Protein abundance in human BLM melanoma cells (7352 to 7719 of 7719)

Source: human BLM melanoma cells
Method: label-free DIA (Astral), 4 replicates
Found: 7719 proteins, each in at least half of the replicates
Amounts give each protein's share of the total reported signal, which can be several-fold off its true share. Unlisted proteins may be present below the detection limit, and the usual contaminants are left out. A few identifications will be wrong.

CARD10 — 0.88 ppm, found in 3 of 4
PCNX3 — 0.88 ppm
KATNBL1 — 0.88 ppm, found in 3 of 4
PPP1R16A — 0.88 ppm, found in 2 of 4
STOML1 — 0.87 ppm, found in 3 of 4
KPNA5 — 0.87 ppm, found in 3 of 4
NPRL2 — 0.87 ppm, found in 3 of 4
ZBTB48 — 0.86 ppm
FBXL15 — 0.86 ppm, found in 3 of 4
KLHL26 — 0.86 ppm
JADE1 — 0.86 ppm
CAMKK1 — 0.85 ppm, found in 3 of 4
H6PD — 0.84 ppm, found in 2 of 4
TRMT2B — 0.84 ppm, found in 3 of 4
KDM8 — 0.84 ppm
MTMR4 — 0.84 ppm, found in 2 of 4
KCNQ5 — 0.84 ppm
EDEM2 — 0.84 ppm, found in 3 of 4
ZNF639 — 0.84 ppm, found in 3 of 4
CTBS — 0.84 ppm, found in 2 of 4
ZNF184 — 0.83 ppm
SAP18 — 0.83 ppm, found in 3 of 4
AGO4/AGO3/AGO1 — 0.83 ppm, found in 2 of 4
C9orf50 — 0.83 ppm, found in 2 of 4
WDR48 — 0.83 ppm, found in 2 of 4
TAF1A — 0.83 ppm, found in 3 of 4
CIBAR1 — 0.83 ppm, found in 2 of 4
FAM219B — 0.82 ppm
RTKN — 0.82 ppm, found in 2 of 4
NOL3 — 0.82 ppm, found in 2 of 4
KLF3/KLF12 — 0.82 ppm, found in 3 of 4
BTBD7 — 0.82 ppm, found in 3 of 4
PDSS2 — 0.82 ppm, found in 2 of 4
ARVCF — 0.82 ppm, found in 2 of 4
RAD54L — 0.81 ppm
TCF19 — 0.81 ppm, found in 2 of 4
ZRANB3 — 0.81 ppm, found in 3 of 4
TMEM231 — 0.81 ppm
PLSCR4 — 0.81 ppm
ST3GAL1 — 0.81 ppm, found in 2 of 4
TNFAIP1 — 0.8 ppm, found in 3 of 4
MIGA2 — 0.79 ppm, found in 3 of 4
TRPM7 — 0.79 ppm, found in 2 of 4
SHQ1 — 0.79 ppm, found in 3 of 4
ZDBF2 — 0.79 ppm, found in 3 of 4
TRNAU1AP — 0.79 ppm, found in 2 of 4
SH3D19 — 0.79 ppm, found in 2 of 4
IFT27 — 0.79 ppm, found in 2 of 4
C19orf25 — 0.79 ppm, found in 2 of 4
CAPN15 — 0.78 ppm
SPTBN2 — 0.78 ppm, found in 2 of 4
SLC49A4 — 0.78 ppm
GRAMD1A — 0.78 ppm
UBXN2A — 0.78 ppm
TNRC6C — 0.77 ppm, found in 2 of 4
TXNDC11 — 0.76 ppm, found in 3 of 4
TADA2B — 0.76 ppm
KAT6B — 0.76 ppm
ZDHHC17 — 0.76 ppm, found in 3 of 4
C1orf43 — 0.75 ppm
CHST7 — 0.75 ppm
RUNDC1 — 0.75 ppm, found in 2 of 4
PIGH — 0.75 ppm, found in 3 of 4
RNF170 — 0.74 ppm
MINDY2 — 0.74 ppm, found in 3 of 4
SDCCAG8 — 0.74 ppm, found in 2 of 4
ERCC8 — 0.74 ppm
HOXB7 — 0.74 ppm, found in 3 of 4
HYCC2 — 0.73 ppm
GLYCTK — 0.73 ppm, found in 3 of 4
DSE — 0.73 ppm, found in 2 of 4
HBEGF — 0.73 ppm, found in 2 of 4
CPAP — 0.73 ppm
CEP57 — 0.72 ppm, found in 3 of 4
MAP3K11 — 0.72 ppm, found in 3 of 4
TTC31 — 0.72 ppm
SMAD1 — 0.72 ppm
IGSF8 — 0.72 ppm, found in 2 of 4
MLXIP — 0.71 ppm, found in 3 of 4
RNF167 — 0.71 ppm
CINP — 0.71 ppm, found in 2 of 4
FBXL17 — 0.71 ppm
ZNF791 — 0.7 ppm, found in 3 of 4
KLHL12 — 0.7 ppm, found in 3 of 4
ZNF587 — 0.7 ppm
TOR3A — 0.69 ppm, found in 2 of 4
FAM117B — 0.69 ppm, found in 3 of 4
DNER — 0.69 ppm, found in 2 of 4
ERAP1 — 0.69 ppm, found in 2 of 4
SLC9A8 — 0.69 ppm, found in 2 of 4
LIMK1 — 0.69 ppm, found in 3 of 4
CCNL2 — 0.69 ppm, found in 3 of 4
HINFP — 0.69 ppm, found in 3 of 4
METTL4 — 0.68 ppm, found in 3 of 4
HELQ — 0.68 ppm, found in 3 of 4
TEDC2 — 0.67 ppm, found in 2 of 4
ANGEL1 — 0.67 ppm, found in 2 of 4
POLR2J3/POLR2J/POLR2J2 — 0.67 ppm, found in 3 of 4
PIP5K1C — 0.67 ppm, found in 3 of 4
MFGE8 — 0.67 ppm, found in 2 of 4
GPATCH3 — 0.67 ppm, found in 3 of 4
ACVR2A — 0.66 ppm, found in 3 of 4
BBS7 — 0.66 ppm, found in 2 of 4
CLIP4 — 0.66 ppm, found in 2 of 4
PACS2 — 0.65 ppm, found in 3 of 4
SLC35E1 — 0.65 ppm, found in 2 of 4
ACSL5 — 0.65 ppm, found in 2 of 4
CEP120 — 0.65 ppm, found in 3 of 4
CEP104 — 0.65 ppm
PTTG1 — 0.64 ppm
DOT1L — 0.64 ppm, found in 2 of 4
MAK/CILK1 — 0.64 ppm, found in 2 of 4
CENPO — 0.64 ppm, found in 3 of 4
RPAIN — 0.64 ppm
PPM1D — 0.64 ppm, found in 3 of 4
SH3BP2 — 0.64 ppm
TUG1 — 0.63 ppm, found in 3 of 4
ARMCX4 — 0.63 ppm
FBXL2 — 0.63 ppm, found in 2 of 4
CFAP410 — 0.63 ppm
SLC25A14 — 0.62 ppm, found in 2 of 4
TRAIP — 0.62 ppm
MYNN — 0.61 ppm, found in 3 of 4
LMBR1 — 0.61 ppm, found in 3 of 4
CRY1 — 0.61 ppm, found in 3 of 4
TMEM260 — 0.61 ppm
DDX60L — 0.61 ppm, found in 2 of 4
C2CD3 — 0.61 ppm, found in 2 of 4
AXIN1 — 0.61 ppm
TPGS1 — 0.6 ppm
SUCO — 0.6 ppm, found in 3 of 4
PMAIP1 — 0.6 ppm, found in 2 of 4
HMGXB3 — 0.6 ppm
RFX7 — 0.6 ppm, found in 2 of 4
RNF187 — 0.59 ppm
DNAJC14 — 0.59 ppm, found in 3 of 4
ANKS3 — 0.59 ppm
USP20 — 0.59 ppm, found in 2 of 4
PEX7 — 0.59 ppm, found in 3 of 4
CHKB — 0.58 ppm, found in 2 of 4
TRMO — 0.58 ppm, found in 3 of 4
ABHD5 — 0.58 ppm, found in 2 of 4
ICE1 — 0.58 ppm, found in 2 of 4
AASDH — 0.57 ppm
S100PBP — 0.57 ppm
DENND1A — 0.56 ppm, found in 3 of 4
CSPP1 — 0.56 ppm, found in 2 of 4
ZBTB14 — 0.56 ppm, found in 2 of 4
PPFIA3 — 0.56 ppm, found in 2 of 4
ATG14 — 0.55 ppm, found in 3 of 4
AKIRIN2 — 0.55 ppm
ZNF445 — 0.55 ppm
SHARPIN — 0.55 ppm
ZFHX3 — 0.55 ppm, found in 3 of 4
MIB2 — 0.55 ppm
CYB561A3 — 0.55 ppm, found in 2 of 4
PBX3 — 0.55 ppm
HMBOX1 — 0.55 ppm, found in 2 of 4
PHLDB3 — 0.55 ppm, found in 3 of 4
RYBP — 0.55 ppm, found in 3 of 4
CNTROB — 0.54 ppm
CBLB — 0.53 ppm, found in 2 of 4
TRAF5 — 0.53 ppm, found in 2 of 4
R3HCC1L — 0.53 ppm
CGB2/CGB1/CGB3/… — 0.53 ppm, found in 2 of 4
NFIA — 0.53 ppm, found in 2 of 4
PITPNC1 — 0.52 ppm, found in 2 of 4
FRRS1L — 0.52 ppm, found in 2 of 4
MTMR10 — 0.51 ppm, found in 2 of 4
DAXX — 0.51 ppm, found in 2 of 4
SLC35B1 — 0.49 ppm, found in 2 of 4
KCTD6 — 0.49 ppm, found in 2 of 4
PEX12 — 0.49 ppm, found in 2 of 4
DUSP16 — 0.48 ppm, found in 2 of 4
UQCC4 — 0.48 ppm
NET1 — 0.48 ppm, found in 3 of 4
GALNT16 — 0.48 ppm, found in 3 of 4
STEAP2 — 0.48 ppm, found in 2 of 4
LYSMD1 — 0.47 ppm, found in 2 of 4
BAIAP2L2 — 0.47 ppm
SLF2 — 0.47 ppm, found in 2 of 4
CDPF1 — 0.47 ppm, found in 3 of 4
CEP164 — 0.46 ppm, found in 2 of 4
POLI — 0.46 ppm, found in 3 of 4
MAP3K1 — 0.46 ppm, found in 2 of 4
CNNM2 — 0.46 ppm
SP4 — 0.46 ppm, found in 2 of 4
LRP5 — 0.46 ppm, found in 2 of 4
RHBDF2 — 0.45 ppm, found in 3 of 4
ADPRM — 0.45 ppm, found in 2 of 4
MEX3A — 0.45 ppm, found in 3 of 4
ATP13A2 — 0.45 ppm, found in 3 of 4
CHCHD5 — 0.44 ppm, found in 2 of 4
TAF11 — 0.44 ppm, found in 3 of 4
IL16 — 0.44 ppm, found in 2 of 4
FGGY — 0.44 ppm, found in 3 of 4
KRCC1 — 0.43 ppm, found in 3 of 4
HOXC10 — 0.42 ppm, found in 2 of 4
PRR14 — 0.42 ppm
TSTD2 — 0.42 ppm, found in 2 of 4
INIP — 0.42 ppm, found in 2 of 4
NAV2 — 0.42 ppm
VGLL3 — 0.42 ppm, found in 2 of 4
SPIN4 — 0.42 ppm, found in 3 of 4
NAPB — 0.42 ppm, found in 2 of 4
AP5B1 — 0.41 ppm
POM121C — 0.41 ppm, found in 3 of 4
ZNF646 — 0.41 ppm, found in 2 of 4
FBXO46 — 0.41 ppm
ZNF692 — 0.39 ppm, found in 3 of 4
ZBTB24 — 0.39 ppm
SH2B3 — 0.39 ppm, found in 3 of 4
TGFBR2 — 0.38 ppm, found in 2 of 4
FERRY3 — 0.38 ppm, found in 3 of 4
NDC1 — 0.37 ppm
FEM1A — 0.37 ppm, found in 2 of 4
ZNF888 — 0.37 ppm, found in 2 of 4
PBLD — 0.37 ppm
ZFP1 — 0.37 ppm, found in 2 of 4
NUAK2 — 0.36 ppm, found in 3 of 4
CLCN2 — 0.36 ppm, found in 2 of 4
ASB3 — 0.36 ppm, found in 2 of 4
RBM18 — 0.36 ppm, found in 2 of 4
RFXAP — 0.36 ppm, found in 3 of 4
INSR — 0.35 ppm, found in 2 of 4
ZFP64 — 0.35 ppm, found in 3 of 4
DMWD — 0.35 ppm
CCNQ — 0.35 ppm
CCDC80 — 0.35 ppm, found in 2 of 4
TPP1 — 0.35 ppm
SCAND1 — 0.34 ppm, found in 3 of 4
MEF2A — 0.34 ppm, found in 3 of 4
KIZ — 0.34 ppm, found in 3 of 4
TCTN3 — 0.33 ppm, found in 2 of 4
SHFL — 0.33 ppm, found in 2 of 4
F2RL1 — 0.33 ppm, found in 2 of 4
TAF1C — 0.32 ppm, found in 2 of 4
TIMM10B — 0.32 ppm, found in 2 of 4
PHF20L1 — 0.31 ppm
BCL3 — 0.31 ppm, found in 3 of 4
BTBD2 — 0.31 ppm, found in 3 of 4
TMEM51 — 0.3 ppm, found in 2 of 4
ZMAT5 — 0.3 ppm
ACTR3B — 0.3 ppm, found in 2 of 4
MPV17L2 — 0.29 ppm, found in 2 of 4
IFT43 — 0.29 ppm, found in 3 of 4
BOD1 — 0.29 ppm, found in 2 of 4
TRIM13 — 0.29 ppm, found in 2 of 4
CHSY1 — 0.29 ppm, found in 3 of 4
RNF26 — 0.28 ppm, found in 2 of 4
ADAT1 — 0.28 ppm, found in 2 of 4
VPS54 — 0.28 ppm, found in 2 of 4
DMXL2 — 0.28 ppm, found in 3 of 4
CDR2 — 0.28 ppm
VPS37C — 0.28 ppm, found in 2 of 4
PDE8A — 0.27 ppm, found in 2 of 4
PWWP3A — 0.26 ppm, found in 3 of 4
CREB5 — 0.26 ppm, found in 2 of 4
KCTD2 — 0.26 ppm
DENND11 — 0.25 ppm, found in 2 of 4
FAM185A — 0.25 ppm, found in 3 of 4
DNAJB5 — 0.25 ppm, found in 2 of 4
RBL2 — 0.24 ppm, found in 2 of 4
RNFT1 — 0.24 ppm, found in 2 of 4
DSTYK — 0.24 ppm, found in 2 of 4
BRPF3 — 0.23 ppm, found in 2 of 4
CHST12 — 0.23 ppm, found in 2 of 4
USP46 — 0.23 ppm
MBTD1 — 0.23 ppm, found in 2 of 4
MRNIP — 0.23 ppm
BMPR1A — 0.22 ppm
AMN1 — 0.22 ppm, found in 2 of 4
PCGF3 — 0.21 ppm, found in 3 of 4
SLX4IP — 0.21 ppm, found in 2 of 4
FAM193B — 0.21 ppm, found in 3 of 4
RAB1C — 0.21 ppm, found in 3 of 4
IFNGR1 — 0.21 ppm, found in 3 of 4
CDKN2AIPNL — 0.21 ppm, found in 2 of 4
MAF1 — 0.21 ppm
ZBTB4 — 0.21 ppm, found in 2 of 4
POTEI — 0.21 ppm, found in 2 of 4
SLC35E2B — 0.21 ppm, found in 2 of 4
SETD5 — 0.2 ppm, found in 3 of 4
SLX4 — 0.2 ppm
IRAK2 — 0.2 ppm, found in 2 of 4
MCPH1 — 0.2 ppm, found in 3 of 4
FOXC1 — 0.2 ppm, found in 2 of 4
ZNF696 — 0.2 ppm
BTBD9 — 0.2 ppm, found in 2 of 4
ZNF124 — 0.2 ppm, found in 2 of 4
FBXO38 — 0.2 ppm, found in 3 of 4
WDR19 — 0.19 ppm, found in 3 of 4
ITPRIPL2 — 0.19 ppm, found in 2 of 4
ZC3H12C — 0.19 ppm, found in 3 of 4
PANK1 — 0.18 ppm, found in 2 of 4
SLC6A8 — 0.18 ppm
MDFIC — 0.18 ppm, found in 3 of 4
JARID2 — 0.18 ppm, found in 2 of 4
PRR14L — 0.17 ppm, found in 3 of 4
SH3RF1 — 0.17 ppm
F2R — 0.17 ppm
MTBP — 0.17 ppm, found in 3 of 4
PROCR — 0.17 ppm, found in 2 of 4
ATP8B2 — 0.16 ppm
SPRY2 — 0.16 ppm, found in 2 of 4
SLC6A17 — 0.16 ppm, found in 2 of 4
RXYLT1 — 0.15 ppm, found in 2 of 4
FGD6 — 0.15 ppm, found in 2 of 4
NRBP2 — 0.15 ppm, found in 3 of 4
C15orf40 — 0.15 ppm, found in 2 of 4
HERC3 — 0.14 ppm, found in 3 of 4
ZNF652 — 0.14 ppm, found in 2 of 4
RUBCN — 0.13 ppm, found in 2 of 4
MSL3 — 0.13 ppm, found in 2 of 4
ZNF174 — 0.13 ppm, found in 2 of 4
ZNF496 — 0.13 ppm, found in 3 of 4
SNRNP35 — 0.13 ppm, found in 2 of 4
SLC25A38 — 0.13 ppm, found in 2 of 4
MARK4 — 0.12 ppm, found in 3 of 4
FANCE — 0.11 ppm, found in 2 of 4
ZMIZ1 — 0.1 ppm, found in 2 of 4
HSP90AA2P — 0.1 ppm, found in 2 of 4
ZNF561 — 0.098 ppm, found in 2 of 4
MAML1 — 0.097 ppm
TTLL5 — 0.097 ppm, found in 2 of 4
PRDM4 — 0.097 ppm, found in 3 of 4
ZNF16 — 0.097 ppm, found in 2 of 4
MFSD11 — 0.096 ppm, found in 2 of 4
MIIP — 0.093 ppm, found in 3 of 4
COX6A1 — 0.092 ppm, found in 2 of 4
ITGBL1 — 0.089 ppm, found in 3 of 4
RGPD1/RGPD2 — 0.087 ppm, found in 2 of 4
BCL9 — 0.086 ppm, found in 2 of 4
FIGLA — 0.083 ppm, found in 2 of 4
DCLRE1A — 0.083 ppm, found in 3 of 4
OSER1 — 0.08 ppm, found in 3 of 4
TTC3 — 0.077 ppm, found in 2 of 4
LGR4 — 0.067 ppm, found in 2 of 4
CCDC82 — 0.064 ppm, found in 2 of 4
RFX2 — 0.061 ppm, found in 2 of 4
ZFAT — 0.059 ppm, found in 3 of 4
CLPTM1 — 0.058 ppm, found in 3 of 4
TENM3 — 0.056 ppm, found in 2 of 4
UVSSA — 0.054 ppm, found in 2 of 4
PKIG — 0.047 ppm, found in 2 of 4
EGLN2 — 0.047 ppm
PRRX1 — 0.046 ppm
PALB2 — 0.046 ppm, found in 2 of 4
ZNF239 — 0.045 ppm, found in 2 of 4
HOXD4 — 0.044 ppm, found in 3 of 4
MGRN1 — 0.043 ppm, found in 2 of 4
CGREF1 — 0.04 ppm, found in 3 of 4
FBXO34 — 0.039 ppm, found in 3 of 4
NR1D2/NR1D1 — 0.038 ppm, found in 2 of 4
NDEL1 — 0.034 ppm, found in 2 of 4
ADM — 0.03 ppm, found in 3 of 4
MDM1 — 0.03 ppm, found in 3 of 4
SPHK2 — 0.028 ppm, found in 2 of 4
INPP5E — 0.026 ppm, found in 2 of 4
RNF6 — 0.023 ppm, found in 2 of 4
PRIMPOL — 0.022 ppm, found in 2 of 4
TRMT44 — 0.021 ppm, found in 2 of 4
DUS4L — 0.02 ppm, found in 2 of 4
MED31 — 0.018 ppm, found in 3 of 4
INAFM2 — 0.012 ppm, found in 2 of 4
SAMD10 — 0.0098 ppm, found in 2 of 4
ZBTB5 — 0.0077 ppm, found in 2 of 4
TNFRSF1A — 0.007 ppm, found in 2 of 4